# Pseudomonas aeruginosa aprD – Alkaline protease secretion ATP-binding protein AprD

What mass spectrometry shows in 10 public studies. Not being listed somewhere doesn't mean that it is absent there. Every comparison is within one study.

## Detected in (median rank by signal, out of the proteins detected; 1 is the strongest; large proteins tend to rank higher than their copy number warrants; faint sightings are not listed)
- cultured cells [#2100 of 3400 (8 studies, middle half 1100 to 2600)]
- cultured cells (Pseudomonas aeruginosa with Pseudomonas phage WCHPA-P1) [#2400 of 3400 (1 study)]

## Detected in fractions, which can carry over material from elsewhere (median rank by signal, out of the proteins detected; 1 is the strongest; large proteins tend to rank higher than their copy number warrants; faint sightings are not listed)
- cultured cells, membranes [#930 of 3600 (1 study)]

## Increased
- nutrient-replete growth vs 48 h nitrogen starvation, in Pseudomonas aeruginosa UCBPP-PA14 cells in MOPS minimal medium: 2.8-fold (n=4)

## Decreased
- oxaborole-resistant mutant 11 vs wild type, in Pseudomonas aeruginosa cultured in LB medium to early stationary phase: 1.7-fold (n=4)